## yl – Vitellogenin receptor Yl, Drosophila melanogaster

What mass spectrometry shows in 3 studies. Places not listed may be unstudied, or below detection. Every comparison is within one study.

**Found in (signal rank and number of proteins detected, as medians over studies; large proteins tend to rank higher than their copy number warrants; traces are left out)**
* whole body: rank 510 of 3100 (1 study)
* preblastoderm embryo extract: rank 700 of 2500 (1 study)

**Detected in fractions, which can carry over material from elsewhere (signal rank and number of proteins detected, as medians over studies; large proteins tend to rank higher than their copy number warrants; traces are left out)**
* embryo, nucleus: rank 960 of 3600 (1 study)